**HNRNPR – Heterogeneous nuclear ribonucleoprotein R in Chlorocebus sabaeus**

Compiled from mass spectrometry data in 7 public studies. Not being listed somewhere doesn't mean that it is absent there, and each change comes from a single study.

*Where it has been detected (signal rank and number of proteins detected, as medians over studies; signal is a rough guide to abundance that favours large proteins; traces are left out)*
COS-7 cells [no. 300 of 7900 (1 study)]
Vero E6 cells (Chlorocebus sabaeus with Severe acute respiratory syndrome coronavirus 2) [no. 420 of 2900 (6 studies, 310 to 1000)]
Vero E6 cells [no. 1400 of 5100 (2 studies, 1100 to 1600)]